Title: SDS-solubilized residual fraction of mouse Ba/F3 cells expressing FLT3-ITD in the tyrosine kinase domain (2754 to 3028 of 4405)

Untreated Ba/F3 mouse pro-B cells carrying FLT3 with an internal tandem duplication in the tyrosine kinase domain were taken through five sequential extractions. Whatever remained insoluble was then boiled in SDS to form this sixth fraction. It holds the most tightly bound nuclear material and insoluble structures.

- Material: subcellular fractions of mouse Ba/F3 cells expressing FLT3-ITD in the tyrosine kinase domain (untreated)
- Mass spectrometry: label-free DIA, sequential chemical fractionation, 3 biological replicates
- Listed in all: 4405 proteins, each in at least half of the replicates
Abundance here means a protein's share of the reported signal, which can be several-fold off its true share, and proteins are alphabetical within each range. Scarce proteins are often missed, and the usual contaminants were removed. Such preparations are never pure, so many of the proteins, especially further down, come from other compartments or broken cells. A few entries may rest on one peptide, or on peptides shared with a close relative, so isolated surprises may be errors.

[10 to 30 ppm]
- Abca2 – ATP-binding cassette sub-family A member 2 [P41234]  known location: endosome membrane and lysosome
- Acad8 – Isobutyryl-CoA dehydrogenase, mitochondrial [Q9D7B6]  known location: mitochondrion
- Acsf2 – Medium-chain acyl-CoA ligase ACSF2, mitochondrial [Q8VCW8]  known location: mitochondrion
- Adpgk – ADP-dependent glucokinase [Q8VDL4]  known location: secreted
- Alg9 – Alpha-1,2-mannosyltransferase ALG9 [Q8VDI9]  known location: endoplasmic reticulum
- Amfr – E3 ubiquitin-protein ligase AMFR [Q9R049]  known location: endoplasmic reticulum
- Ankle2 – Ankyrin repeat and LEM domain-containing protein 2 [Q6P1H6]  known location: endoplasmic reticulum
- Anxa6 – Annexin A6 [P14824]  known location: cytoplasm and melanosome
- Ap2a2 – AP-2 complex subunit alpha-2 [P17427]  known location: cell membrane and membrane
- Ap2s1 – AP-2 complex subunit sigma [P62743]  known location: cell membrane and membrane
- Ap3b1 – AP-3 complex subunit beta-1 [Q9Z1T1]  known location: cytoplasmic vesicle and clathrin-coated vesicle membrane
- Apobr – Apolipoprotein B receptor [Q8VBT6]  known location: cell membrane
- Arid3a – AT-rich interactive domain-containing protein 3A [Q62431]  known location: nucleus and cytoplasm
- Arid4a – AT-rich interactive domain-containing protein 4A [F8VPQ2]  known location: nucleus
- Arl6ip4 – ADP-ribosylation factor-like protein 6-interacting protein 4 [Q9JM93]  known location: nucleus and nucleolus
- Armc1 – Armadillo repeat-containing protein 1 [Q9D7A8]  known location: cytoplasm and mitochondrion
- Asxl2 – Putative Polycomb group protein ASXL2 [Q8BZ32]  known location: nucleus
- Aurka – Aurora kinase A [P97477]  known location: cytoplasm and cytoskeleton
- Bag5 – BAG family molecular chaperone regulator 5 [Q8CI32]
- Baz2a – Bromodomain adjacent to zinc finger domain protein 2A [Q91YE5]  known location: nucleus and nucleolus
- BC100530
- Bccip – BRCA2 and CDKN1A-interacting protein [Q9CWI3]  known location: nucleus and cytoplasm
- Bcl10 – B-cell lymphoma/leukemia 10 [Q9Z0H7]  known location: cytoplasm and membrane raft
- Bcl2l13 – Bcl-2-like protein 13 [P59017]  known location: mitochondrion
- Birc6 – Dual E2 ubiquitin-conjugating enzyme/E3 ubiquitin-protein ligase BIRC6 [O88738]  known location: Golgi and endosome
- Brms1l – Breast cancer metastasis-suppressor 1-like protein [Q3U1T3]  known location: nucleus
- Btk – Tyrosine-protein kinase BTK [P35991]  known location: cytoplasm and cell membrane
- C1galt1c1 – C1GALT1-specific chaperone 1 [Q9JMG2]  known location: membrane
- Capn2 – Calpain-2 catalytic subunit [O08529]  known location: cytoplasm and cell membrane
- Cbr4 – 3-oxoacyl-[acyl-carrier-protein] reductase [Q91VT4]  known location: mitochondrion
- Ccdc124 – Coiled-coil domain-containing protein 124 [Q9D8X2]  known location: cytoplasm and cytoskeleton
- Ccdc59 – Thyroid transcription factor 1-associated protein 26 [Q8R2N0]  known location: nucleus
- Ccdc71l
- Ccdc9 – Coiled-coil domain-containing protein 9 [Q8VC31]
- Ccnb2 – G2/mitotic-specific cyclin-B2 [P30276]
- Ccsmst1
- Cds2 – Phosphatidate cytidylyltransferase 2 [Q99L43]  known location: endoplasmic reticulum
- Cenpo – Centromere protein O [Q8K015]  known location: nucleus and chromosome
- Cenpp – Centromere protein P [Q9CZ92]  known location: nucleus and chromosome
- Cenpt – Centromere protein T [Q3TJM4]  known location: nucleus and chromosome
- Cep131 – Centrosomal protein of 131 kDa [Q62036]  known location: cytoplasm and cytoskeleton
- Cetn2 – Centrin-2 [Q9R1K9]  known location: cytoplasm and cytoskeleton
- Chd3
- Ciao2b – Cytosolic iron-sulfur assembly component 2B [Q9D187]  known location: nucleus and cytoplasm
- Clasp1 – CLIP-associating protein 1 [Q80TV8]  known location: cytoplasm and cytoskeleton
- Clptm1 – Putative lipid scramblase CLPTM1 [Q8VBZ3]  known location: membrane
- Cltb – Clathrin light chain B [Q6IRU5]  known location: cytoplasmic vesicle membrane and membrane
- Cluh – Clustered mitochondria protein homolog [Q5SW19]  known location: cytoplasm and cytoplasmic granule
- Commd3 – COMM domain-containing protein 3 [Q63829]  known location: cytoplasm and nucleus
- Ctdnep1 – CTD nuclear envelope phosphatase 1 [Q3TP92]  known location: endoplasmic reticulum and nucleus
- Ctps1 – CTP synthase 1 [P70698]  known location: cytoplasm and cytosol
- Ctsc – Dipeptidyl peptidase 1 [P97821]  known location: lysosome
- Cyp51a1 – Lanosterol 14-alpha demethylase [Q8K0C4]  known location: endoplasmic reticulum and microsome membrane
- Dcaf7 – DDB1- and CUL4-associated factor 7 [P61963]  known location: cytoplasm and nucleus
- Dcp1a – mRNA-decapping enzyme 1A [Q91YD3]  known location: cytoplasm and p-body
- Dctn3 – Dynactin subunit 3 [Q9Z0Y1]  known location: cytoplasm and cytoskeleton
- Dnajc13
- Dot1l
- Dtymk – Thymidylate kinase [P97930]
- Eci2 – Enoyl-CoA delta isomerase 2 [Q9WUR2]  known location: mitochondrion and peroxisome
- Eef1e1 – Eukaryotic translation elongation factor 1 epsilon-1 [Q9D1M4]  known location: cytoplasm and nucleus
- Egln1 – Egl nine homolog 1 [Q91YE3]  known location: cytoplasm and nucleus
- Ehmt1 – Histone-lysine N-methyltransferase EHMT1 [Q5DW34]  known location: nucleus and chromosome
- Eif2b1 – Translation initiation factor eIF2B subunit alpha [Q99LC8]  known location: cytoplasm and cytosol
- Eif2d – Eukaryotic translation initiation factor 2D [Q61211]  known location: cytoplasm
- Eif4a2 – Eukaryotic initiation factor 4A-II [P10630]
- Eif5 – Eukaryotic translation initiation factor 5 [P59325]  known location: cytoplasm
- Eloa – Elongin-A [Q8CB77]  known location: nucleus
- Emb – Embigin [P21995]  known location: cell membrane and synapse
- Emsy – BRCA2-interacting transcriptional repressor EMSY [Q8BMB0]  known location: nucleus
- Eral1 – GTPase Era, mitochondrial [Q9CZU4]  known location: mitochondrion
- Etv6 – Transcription factor ETV6 [P97360]  known location: nucleus
- Exog – Nuclease EXOG, mitochondrial [Q8C163]  known location: mitochondrion
- Fam78b – Protein FAM78B [Q8BQN5]
- Fastkd2 – FAST kinase domain-containing protein 2, mitochondrial [Q922E6]  known location: mitochondrion
- Fbxl6 – F-box/LRR-repeat protein 6 [Q9QXW0]
- Fbxo38 – F-box only protein 38 [Q8BMI0]  known location: cytoplasm and cytosol
- Fes – Tyrosine-protein kinase Fes/Fps [P16879]  known location: cytoplasm and cytosol
- Flii – Protein flightless-1 homolog [Q9JJ28]  known location: nucleus and cytoplasm
- Frk – Tyrosine-protein kinase FRK [Q922K9]  known location: cytoplasm and nucleus
- Fxn – Frataxin, mitochondrial [O35943]  known location: mitochondrion and cytoplasm
- Fxr2 – RNA-binding protein FXR2 [Q9WVR4]  known location: cytoplasm and cytoplasmic ribonucleoprotein granule
- Galnt2 – Polypeptide N-acetylgalactosaminyltransferase 2 [Q6PB93]  known location: Golgi and secreted
- Gata1 – Erythroid transcription factor [P17679]  known location: nucleus
- Gcdh – Glutaryl-CoA dehydrogenase, mitochondrial [Q60759]  known location: mitochondrion
- Gm340
- Gm5478
- Golga3 – Golgin subfamily A member 3 [P55937]  known location: cytoplasm and Golgi
- Golga4 – Golgin subfamily A member 4 [Q91VW5]  known location: cytoplasm and Golgi
- Gosr1 – Golgi SNAP receptor complex member 1 [O88630]  known location: Golgi
- Gosr2 – Golgi SNAP receptor complex member 2 [O35166]  known location: Golgi and endoplasmic reticulum
- Gsdmdc1
- Gsk3b – Glycogen synthase kinase-3 beta [Q9WV60]  known location: cytoplasm and nucleus
- Hcfc2 – Host cell factor 2 [Q9D968]  known location: cytoplasm and nucleus
- Heatr3 – HEAT repeat-containing protein 3 [Q8BQM4]
- Hectd1 – E3 ubiquitin-protein ligase HECTD1 [Q69ZR2]
- Homer1 – Homer protein homolog 1 [Q9Z2Y3]  known location: cytoplasm and postsynaptic density
- Hsdl1 – Inactive hydroxysteroid dehydrogenase-like protein 1 [Q8BTX9]  known location: mitochondrion
- Ice1 – Little elongation complex subunit 1 [E9Q286]  known location: nucleus and cajal body
- Ifrd2 – Interferon-related developmental regulator 2 [Q9D8U0]
- Igbp1 – Immunoglobulin-binding protein 1 [Q61249]  known location: cytoplasm
- Igfbp4 – Insulin-like growth factor-binding protein 4 [P47879]  known location: secreted
- Ilvbl – 2-hydroxyacyl-CoA lyase 2 [Q8BU33]  known location: endoplasmic reticulum
- Ing5 – Inhibitor of growth protein 5 [Q9D8Y8]  known location: nucleus and chromosome
- Ino80c – INO80 complex subunit C [Q8BHA0]  known location: nucleus
- Itm2b – Integral membrane protein 2B [O89051]  known location: Golgi and cell membrane
- Itpr3 – Inositol 1,4,5-trisphosphate-gated calcium channel ITPR3 [P70227]  known location: endoplasmic reticulum and cytoplasmic vesicle
- Jak1 – Tyrosine-protein kinase JAK1 [P52332]  known location: endomembrane system
- Jmjd1c – Probable JmjC domain-containing histone demethylation protein 2C [Q69ZK6]  known location: nucleus
- Jpt2 – Jupiter microtubule associated homolog 2 [Q6PGH2]  known location: cytoplasm and nucleus
- Kansl1 – KAT8 regulatory NSL complex subunit 1 [Q80TG1]  known location: nucleus and chromosome
- Kcnab2 – Voltage-gated potassium channel subunit beta-2 [P62482]  known location: cytoplasm and membrane
- Kdelc1
- Kdm4b – Lysine-specific demethylase 4B [Q91VY5]  known location: nucleus
- Kdm4c – Lysine-specific demethylase 4C [Q8VCD7]  known location: nucleus
- Kdm7a – Lysine-specific demethylase 7A [Q3UWM4]  known location: nucleus
- Kif5b – Kinesin-1 heavy chain [Q61768]  known location: cytoplasm and cytoskeleton
- Kmt2a – Histone-lysine N-methyltransferase 2A [P55200]  known location: nucleus
- Kmt5c – Histone-lysine N-methyltransferase KMT5C [Q6Q783]  known location: nucleus and chromosome
- Kpna4 – Importin subunit alpha-3 [O35343]  known location: cytoplasm and nucleus
- Kyat3 – Kynurenine--oxoglutarate transaminase 3 [Q71RI9]
- Lima1 – LIM domain and actin-binding protein 1 [Q9ERG0]  known location: cytoplasm and cell junction
- Lin7c – Protein lin-7 homolog C [O88952]  known location: cell membrane and basolateral cell membrane
- Lnpep – Leucyl-cystinyl aminopeptidase [Q8C129]  known location: cell membrane and endomembrane system
- Lonp2 – Lon protease homolog 2, peroxisomal [Q9DBN5]  known location: peroxisome
- Lsm14b – Protein LSM14 homolog B [Q8CGC4]  known location: cytoplasm and cytoplasmic ribonucleoprotein granule
- Map7d1 – MAP7 domain-containing protein 1 [A2AJI0]  known location: cytoplasm and cytoskeleton
- Mat2b – Methionine adenosyltransferase 2 subunit beta [Q99LB6]
- Maz – Myc-associated zinc finger protein [P56671]  known location: nucleus
- Mbip – MAP3K12-binding inhibitory protein 1 [Q99LQ1]  known location: nucleus and cytoplasm
- Mcl1 – Induced myeloid leukemia cell differentiation protein Mcl-1 homolog [P97287]  known location: membrane and cytoplasm
- Mcrip1 – Mapk-regulated corepressor-interacting protein 1 [Q3UGS4]  known location: nucleus and cytoplasm
- Med11 – Mediator of RNA polymerase II transcription subunit 11 [Q9D8C6]  known location: nucleus
- Med20 – Mediator of RNA polymerase II transcription subunit 20 [Q9R0X0]  known location: nucleus
- Med21 – Mediator of RNA polymerase II transcription subunit 21 [Q9CQ39]  known location: nucleus
- Med4 – Mediator of RNA polymerase II transcription subunit 4 [Q9CQA5]  known location: nucleus
- Med8 – Mediator of RNA polymerase II transcription subunit 8 [Q9D7W5]  known location: nucleus
- Mfn1 – Mitofusin-1 [Q811U4]  known location: mitochondrion
- Mgst3 – Glutathione S-transferase 3, mitochondrial [Q9CPU4]  known location: mitochondrion
- Micall2 – MICAL-like protein 2 [Q3TN34]  known location: cell membrane and cell junction
- Mien1 – Migration and invasion enhancer 1 [Q9CQ86]  known location: cytoplasm and cytosol
- Mis12 – Protein MIS12 homolog [Q9CY25]  known location: chromosome and centromere
- Mlkl – Mixed lineage kinase domain-like protein [Q9D2Y4]  known location: cytoplasm and cell membrane
- Mllt1
- Mllt10 – Protein AF-10 [O54826]  known location: nucleus
- Mmab – Corrinoid adenosyltransferase MMAB [Q9D273]  known location: mitochondrion
- Mmut – Methylmalonyl-CoA mutase, mitochondrial [P16332]  known location: mitochondrion and cytoplasm
- Mnat1 – CDK-activating kinase assembly factor MAT1 [P51949]  known location: nucleus
- Mrpl17 – Large ribosomal subunit protein bL17m [Q9D8P4]  known location: mitochondrion
- Mrpl20 – Large ribosomal subunit protein bL20m [Q9CQL4]  known location: mitochondrion
- Mrpl55 – Large ribosomal subunit protein mL55 [Q9CZ83]  known location: mitochondrion
- Mrps18b – Small ribosomal subunit protein mS40 [Q99N84]  known location: mitochondrion
- Mrps21 – Small ribosomal subunit protein bS21m [P58059]  known location: mitochondrion
- Mrps35 – Small ribosomal subunit protein mS35 [Q8BJZ4]  known location: mitochondrion
- Mrps5 – Small ribosomal subunit protein uS5m [Q99N87]  known location: mitochondrion
- Mtfr1l – Mitochondrial fission regulator 1-like [Q9CWE0]  known location: mitochondrion
- Myg1 – MYG1 exonuclease [Q9JK81]  known location: nucleus and nucleoplasm
- Myo1b – Unconventional myosin-Ib [P46735]
- Nbas
- Nbn – Nibrin [Q9R207]  known location: nucleus and chromosome
- Ncapg2 – Condensin-2 complex subunit G2 [Q6DFV1]  known location: nucleus
- Ncf1 – Neutrophil cytosol factor 1 [Q09014]  known location: cytoplasm and cytosol
- Ncf4 – Neutrophil cytosol factor 4 [P97369]  known location: cytoplasm and cytosol
- Nckap1l – Nck-associated protein 1-like [Q8K1X4]  known location: membrane and cytoplasm
- Ndufa9 – NADH dehydrogenase [ubiquinone] 1 alpha subcomplex subunit 9, mitochondrial [Q9DC69]  known location: mitochondrion
- Ndufaf1 – Complex I intermediate-associated protein 30, mitochondrial [Q9CWX2]  known location: mitochondrion
- Ndufaf3 – NADH dehydrogenase [ubiquinone] 1 alpha subcomplex assembly factor 3 [Q9JKL4]  known location: nucleus and mitochondrion
- Nedd1 – Protein NEDD1 [P33215]  known location: cytoplasm and cytoskeleton
- Nek9 – Serine/threonine-protein kinase Nek9 [Q8K1R7]  known location: cytoplasm and nucleus
- Nfix – Nuclear factor 1 X-type [P70257]  known location: nucleus
- Nfu1 – NFU1 iron-sulfur cluster scaffold homolog, mitochondrial [Q9QZ23]  known location: mitochondrion and cytoplasm
- Npat – Protein NPAT [Q8BMA5]  known location: nucleus
- Npepps – Puromycin-sensitive aminopeptidase [Q11011]  known location: cytoplasm and cytosol
- Nr2c1 – Nuclear receptor subfamily 2 group C member 1 [Q505F1]  known location: nucleus and pml body
- Nsd3 – Histone-lysine N-methyltransferase NSD3 [Q6P2L6]  known location: nucleus and chromosome
- Nsun5 – 28S rRNA (cytosine-C(5))-methyltransferase [Q8K4F6]  known location: nucleus and nucleolus
- Ntmt1 – N-terminal Xaa-Pro-Lys N-methyltransferase 1 [Q8R2U4]  known location: nucleus
- Nudt16 – U8 snoRNA-decapping enzyme [Q6P3D0]  known location: nucleus and nucleolus
- Nufip2 – FMR1-interacting protein NUFIP2 [Q5F2E7]  known location: nucleus and cytoplasm
- Numb – Protein numb homolog [Q9QZS3]  known location: cell membrane and endosome membrane
- Opa3 – Optic atrophy 3 protein homolog [Q505D7]  known location: mitochondrion
- Pacs1 – Phosphofurin acidic cluster sorting protein 1 [Q8K212]  known location: Golgi
- Parl – Presenilin-associated rhomboid-like protein, mitochondrial [Q5XJY4]  known location: mitochondrion and nucleus
- Patl1 – Protein PAT1 homolog 1 [Q3TC46]  known location: cytoplasm and p-body
- Pcf11 – Pre-mRNA cleavage complex 2 protein Pcf11 [G3X9Z4]  known location: nucleus
- Pcgf2 – Polycomb group RING finger protein 2 [P23798]  known location: nucleus
- Pcmt1 – Protein-L-isoaspartate(D-aspartate) O-methyltransferase [P23506]  known location: cytoplasm and cytosol
- Pde3b – cGMP-inhibited 3',5'-cyclic phosphodiesterase 3B [Q61409]  known location: membrane
- Pdlim7 – PDZ and LIM domain protein 7 [Q3TJD7]  known location: cytoplasm and cytoskeleton
- Pdss2 – All trans-polyprenyl-diphosphate synthase PDSS2 [Q33DR3]  known location: mitochondrion
- Pecam1 – Platelet endothelial cell adhesion molecule [Q08481]  known location: cell membrane and membrane raft
- Pfdn4
- Pgm2 – Phosphopentomutase [Q7TSV4]  known location: cytoplasm and cytosol
- Phc3 – Polyhomeotic-like protein 3 [Q8CHP6]  known location: nucleus
- Phf8 – Histone lysine demethylase PHF8 [Q80TJ7]  known location: nucleus and nucleolus
- Pigu – GPI-anchor transamidase component PIGU [Q8K358]  known location: endoplasmic reticulum
- Pimreg – Protein PIMREG [Q8BFY7]  known location: nucleus and nucleolus
- Pin1 – Peptidyl-prolyl cis-trans isomerase NIMA-interacting 1 [Q9QUR7]  known location: nucleus and cytoplasm
- Pip4k2a – Phosphatidylinositol 5-phosphate 4-kinase type-2 alpha [O70172]  known location: cell membrane and nucleus
- Pola1 – DNA polymerase alpha catalytic subunit [P33609]  known location: nucleus and cytoplasm
- Polr3b – DNA-directed RNA polymerase III subunit RPC2 [P59470]  known location: nucleus and cytoplasm
- Pop4 – Ribonuclease P protein subunit p29 [Q9CR08]  known location: nucleus and nucleolus
- Ppp1r12a – Protein phosphatase 1 regulatory subunit 12A [Q9DBR7]  known location: cytoplasm and cytoskeleton
- Ppp1r18 – Phostensin [Q8BQ30]  known location: cytoplasm and cytoskeleton
- Ppp3r1 – Calcineurin subunit B type 1 [Q63810]  known location: cytoplasm and cytosol
- Prelid1 – PRELI domain-containing protein 1, mitochondrial [Q8R107]  known location: mitochondrion
- Prim2 – DNA primase large subunit [P33610]
- Prpf18 – Pre-mRNA-splicing factor 18 [Q8BM39]  known location: nucleus
- Prpsap1 – Phosphoribosyl pyrophosphate synthase-associated protein 1 [Q9D0M1]
- Psmb8 – Proteasome subunit beta type-8 [P28063]  known location: cytoplasm and nucleus
- Psmd6 – 26S proteasome non-ATPase regulatory subunit 6 [Q99JI4]
- Ptpn2 – Tyrosine-protein phosphatase non-receptor type 2 [Q06180]  known location: endoplasmic reticulum and nucleus
- Pum2 – Pumilio homolog 2 [Q80U58]  known location: cytoplasm and cytoplasmic granule
- Rab38 – Ras-related protein Rab-38 [Q8QZZ8]  known location: cell membrane and cytoplasmic vesicle
- Rad18 – E3 ubiquitin-protein ligase RAD18 [Q9QXK2]  known location: nucleus and cytoplasm
- Rai1 – Retinoic acid-induced protein 1 [Q61818]  known location: cytoplasm and nucleus
- Rela – Transcription factor p65 [Q04207]  known location: nucleus and cytoplasm
- Rfx1 – MHC class II regulatory factor RFX1 [P48377]  known location: nucleus
- Rfx5 – DNA-binding protein Rfx5 [Q9JL61]  known location: nucleus
- Rhbdd1 – Rhomboid-related protein 4 [Q8BHC7]  known location: endoplasmic reticulum and mitochondrion
- Rngtt – mRNA-capping enzyme [O55236]  known location: nucleus
- Rpap3 – RNA polymerase II-associated protein 3 [Q9D706]
- Rps6ka1 – Ribosomal protein S6 kinase alpha-1 [P18653]  known location: nucleus and cytoplasm
- Rrm1 – Ribonucleoside-diphosphate reductase large subunit [P07742]  known location: cytoplasm
- Rsrp1 – Arginine/serine-rich protein 1 [Q3UC65]  known location: nucleus
- Sec24a – Protein transport protein Sec24A [Q3U2P1]  known location: cytoplasmic vesicle and copii-coated vesicle membrane
- Sh3bp1 – SH3 domain-binding protein 1 [P55194]  known location: cell projection and cell junction
- Sh3gl1 – Endophilin-A2 [Q62419]  known location: cytoplasm and early endosome membrane
- Sh3kbp1 – SH3 domain-containing kinase-binding protein 1 [Q8R550]  known location: cytoplasm and cytoskeleton
- Sinhcaf – SIN3-HDAC complex-associated factor [Q8C8M1]  known location: nucleus
- Snap29 – Synaptosomal-associated protein 29 [Q9ERB0]  known location: cytoplasm and Golgi
- Snx5 – Sorting nexin-5 [Q9D8U8]  known location: endosome and early endosome
- Snx6 – Sorting nexin-6 [Q6P8X1]  known location: early endosome membrane and cytoplasmic vesicle
- Spast – Spastin [Q9QYY8]  known location: membrane and endoplasmic reticulum
- Spata5
- Spc24 – Kinetochore protein Spc24 [Q9D083]  known location: nucleus and chromosome
- Srcap
- Stk10 – Serine/threonine-protein kinase 10 [O55098]  known location: cell membrane
- Stmn2 – Stathmin-2 [P55821]  known location: cytoplasm and perinuclear region
- Stub1 – E3 ubiquitin-protein ligase CHIP [Q9WUD1]  known location: cytoplasm and nucleus
- Supt7l – STAGA complex 65 subunit gamma [Q9CZV5]  known location: nucleus
- Swap70 – Switch-associated protein 70 [Q6A028]  known location: cytoplasm and cell membrane
- Syne1 – Nesprin-1 [Q6ZWR6]  known location: nucleus and cytoplasm
- Tada2b
- Taok3 – Serine/threonine-protein kinase TAO3 [Q8BYC6]  known location: cytoplasm and cell membrane
- Tbc1d5 – TBC1 domain family member 5 [Q80XQ2]  known location: endosome membrane and cytoplasmic vesicle
- Tbxas1 – Thromboxane-A synthase [P36423]  known location: endoplasmic reticulum
- Thap11 – THAP domain-containing protein 11 [Q9JJD0]  known location: nucleus and cytoplasm
- Timm8b – Mitochondrial import inner membrane translocase subunit Tim8 B [P62077]  known location: mitochondrion
- Tmem168 – Transmembrane protein 168 [Q91VX9]  known location: nucleus
- Tmem30a – Cell cycle control protein 50A [Q8VEK0]  known location: membrane and cell membrane
- Topbp1 – DNA topoisomerase 2-binding protein 1 [Q6ZQF0]  known location: nucleus and chromosome
- Tpm4 – Tropomyosin alpha-4 chain [Q6IRU2]  known location: cytoplasm and cytoskeleton
- Traip – E3 ubiquitin-protein ligase TRAIP [Q8VIG6]  known location: nucleus and nucleoplasm
- Trim25 – E3 ubiquitin/ISG15 ligase TRIM25 [Q61510]  known location: cytoplasm and stress granule
- Trip11
- Tspo – Translocator protein [P50637]  known location: mitochondrion and membrane
- Tsr1 – Pre-rRNA-processing protein TSR1 homolog [Q5SWD9]  known location: nucleus and nucleolus
- Ttf1 – Transcription termination factor 1 [Q62187]  known location: nucleus and nucleolus
- Twf2 – Twinfilin-2 [Q9Z0P5]  known location: cytoplasm and cytoskeleton
- Ube2s – Ubiquitin-conjugating enzyme E2 S [Q921J4]
- Ufc1 – Ubiquitin-fold modifier-conjugating enzyme 1 [Q9CR09]
- Uqcc1 – Ubiquinol-cytochrome c reductase complex assembly factor 1 [Q9CWU6]  known location: mitochondrion and cytoplasmic vesicle
- Use1 – Vesicle transport protein USE1 [Q9CQ56]  known location: endoplasmic reticulum
- Vac14 – Protein VAC14 homolog [Q80WQ2]  known location: endosome membrane and microsome membrane
- Vwa3a – von Willebrand factor A domain-containing protein 3A [Q3UVV9]
- Wbp4 – WW domain-binding protein 4 [Q61048]  known location: nucleus
- Wdr48 – WD repeat-containing protein 48 [Q8BH57]  known location: nucleus and cytoplasm
- Wrap53 – Telomerase Cajal body protein 1 [Q8VC51]  known location: nucleus and cajal body
- Yeats2 – YEATS domain-containing protein 2 [Q3TUF7]  known location: nucleus
- Zfpl1 – Zinc finger protein-like 1 [Q9DB43]  known location: Golgi
- Znf22 – Zinc finger protein 22 [Q9ERU3]  known location: nucleus
- Znrd1
- Zranb2 – Zinc finger Ran-binding domain-containing protein 2 [Q9R020]  known location: nucleus
- Zw10 – Centromere/kinetochore protein zw10 homolog [O54692]  known location: cytoplasm and endoplasmic reticulum